Title: Ssb Lupus La protein in Cricetulus griseus

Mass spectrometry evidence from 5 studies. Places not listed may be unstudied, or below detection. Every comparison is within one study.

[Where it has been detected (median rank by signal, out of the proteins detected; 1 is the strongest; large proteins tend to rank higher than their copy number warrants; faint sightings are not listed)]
CHO-K1 cells — #200 of 3000 (5 studies, 110 to 460)
CHO-K1GS cells — #1100 of 4700 (1 study)

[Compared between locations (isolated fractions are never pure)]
small extracellular vesicles vs microvesicles, late death phase, in Cricetulus griseus CHO-K1 cells: quantified only in MV late death (n=2)